**TCDM_00039 (Uncharacterized protein), Trypanosoma cruzi**

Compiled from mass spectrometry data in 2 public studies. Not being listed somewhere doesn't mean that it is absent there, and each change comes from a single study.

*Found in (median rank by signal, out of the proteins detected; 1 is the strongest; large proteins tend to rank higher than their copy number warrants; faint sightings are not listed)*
• cultured cells	no. 1400 of 3400 (2 studies, 1300 to 1600)
• cultured cells (Trypanosoma cruzi with Rattus norvegicus)	no. 1800 of 3100 (1 study)

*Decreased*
• metacyclic trypomastigotes vs epimastigotes [Trypanosoma cruzi Sylvio X10 metacyclic trypomastigotes purified from culture vs Trypanosoma cruzi Sylvio X10 epimastigotes from axenic culture]: 2.4x (n=4)
• amastigotes vs epimastigotes [Trypanosoma cruzi Sylvio X10 amastigotes purified from infected H9-C2 cardiomyocyte cultures vs Trypanosoma cruzi Sylvio X10 epimastigotes from axenic culture]: 1.9x (n=4)
• cell-derived trypomastigotes vs epimastigotes [Trypanosoma cruzi Sylvio X10 cell culture-derived trypomastigotes from infected H9-C2 cardiomyocyte cultures vs Trypanosoma cruzi Sylvio X10 epimastigotes from axenic culture]: 1.6x (n=4)